Mus musculus Twnk – Twinkle mtDNA helicase

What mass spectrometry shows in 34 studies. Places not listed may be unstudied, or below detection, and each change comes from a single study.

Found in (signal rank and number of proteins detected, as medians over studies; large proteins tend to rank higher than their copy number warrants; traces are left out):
• KP-1 cells — no. 1200 of 3600 (1 study)
• T cells — no. 1800 of 6100 (1 study)
• KPK cells — no. 2100 of 3700 (1 study)
• embryonic stem cells — no. 2600 of 4700 (4 studies, 2400 to 2800)
• lung adenocarcinoma cells — no. 2900 of 5500 (1 study)
• embryonic fibroblasts — no. 3500 of 5900 (2 studies, 2500 to 4500)
• B16-F10 cells — no. 4200 of 7400 (1 study)
• CD4+ T cells — no. 4300 of 7100 (1 study)
• ML-1 cells — no. 4300 of 7000 (1 study)
• hippocampus — no. 5100 of 8400 (1 study)
• anterior presomitic mesoderm — no. 5100 of 7500 (1 study)
• microglia — no. 4900 of 7000 (1 study)
• somites — no. 5300 of 7800 (1 study)
• Hepa 1-6 cells — no. 5300 of 7800 (1 study)
• hepatoma cells — no. 5800 of 8600 (1 study)

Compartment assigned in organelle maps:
• mitochondrion — E14TG2a cells

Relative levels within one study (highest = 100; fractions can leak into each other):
• microglia 100, BV-2 cells 18
• fractions of 4T1 cells: motile vesicles 100, blebbisomes 88, 2800 g pellet 17, large extracellular vesicles 12

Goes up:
• primary B cells from mouse lymph nodes, activated in culture | LPS + IL-4 stimulation vs naive | 8x (n=3)
• primary B cells from mouse lymph nodes | activated vs naive | quantified only in Activated control (n=3)
• CD19+ B cells sorted from lymph nodes of adult C57BL/6 mice | LPS and IL-4 (24 h) vs naive | quantified only in LPS + IL-4 (n=3)
• primary CD4+ T cells from mice transduced with an empty vector | CD3/CD28 activation for 24 h vs non-stimulated, empty vector | 1.8x (n=4)
• primary CD4+ T cells from mice transduced with an empty vector | CD3/CD28 activation for 48 h vs non-stimulated, empty vector | 2.7x (n=4)
• CD8+ T cells from wild-type mice | CD3/CD28 stimulation for 48 h vs not stimulated, Foxk1 knockout | 2.1x (n=4)
• mouse embryonic fibroblasts and early iPSC colonies during reprogramming with Yamanaka factors | CYLD-deficient vs wild-type, day 4 of reprogramming | 2.2x (n=3)
• mouse embryonic stem cells (E14TG2a) differentiated towards epiblast-like cells | 48 h of epiblast-like cell induction vs untreated | 2.3x (n=4)
• mouse embryonic stem cell-derived gastruloids | 48 h vs 0 h | quantified only in 48 h (n=3)
• mouse embryonic stem cell-derived gastruloids | 72 h vs 0 h | quantified only in 72 h (n=3)
• mouse embryonic stem cell-derived gastruloids | 120 h vs 0 h | quantified only in 120 h (n=3)
• ultrapure mitochondria isolated from hearts of 17-week-old mice | Ssbp1 knockout vs control | 2.6x (n=5)
• immortalized mouse macrophages (wild type) | LPS (24 h) vs untreated | 3.6x (n=3)
• liver of mice | liver-specific Lonp1 knockout vs wild type | 4.3x (n=3)
• sorted male germ cells from mouse testis | zygotene vs leptotene spermatocytes | 2.6x (n=3)
• sorted male germ cells from mouse testis | early pachytene vs zygotene spermatocytes | 1.8x (n=3)

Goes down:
• splenic follicular B cells from mice, sorted and activated in culture with anti-IgM and IL-4 for 24 h | Myc knockout vs control | 2.6x (n=3)
• brown adipose tissue of adult mice | germline Ucp1 knockout vs wild type | 1.4x (n=8)
• EpCAM+ colonic epithelial cells sorted from distal colon of C57BL/6 mice | C. rodentium-attached vs non-attached cells, wild-type infection at 6 dpi | 1.9x (n=3)
• mouse EPP2 pancreatic cancer cells with doxycycline-induced Cas9 | Elp3 knockout vs control, both DMSO | 1.6x (n=5)
• mouse EPP2 pancreatic cancer cells with doxycycline-induced Cas9 | Elp3 knockout vs control, both with 50 nM rapamycin | 1.9x (n=5)
• livers of adult female mice after 24 h fasting | hepatocyte Tsc1 knockout with RagA GTP vs wild type | 1.4x (n=4)
• right ventricle of mice | Pkp2 conditional knockout vs control | 1.3x (n=5)

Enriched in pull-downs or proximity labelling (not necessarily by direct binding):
• APEX2 proximity-labelling streptavidin pull-downs from mouse C2C12 myoblasts | Twinkle-APEX2 vs empty vector | quantified only in Twinkle-APEX2 (n=3)
• APEX2 proximity-labelling streptavidin pull-downs from mouse C2C12 myoblasts | Twinkle-K320E-APEX2 vs empty vector | quantified only in K320E-APEX2 (n=3)
• anti-V5 immunoprecipitates from mouse C2C12 myoblasts | Twinkle-APEX2-V5 pull-down vs empty vector | 5000x (n=3)
• mitotic lysate pellet of metaphase-arrested mouse E14Tg2a embryonic stem cells | flow-sorted mitotic chromosomes vs mitotic lysate pellet | 4.7x (n=3)

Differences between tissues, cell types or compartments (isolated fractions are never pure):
• extracellular vesicles from mouse 4T1 breast cancer cells | MoVes vs large EVs | 7x higher (n=3)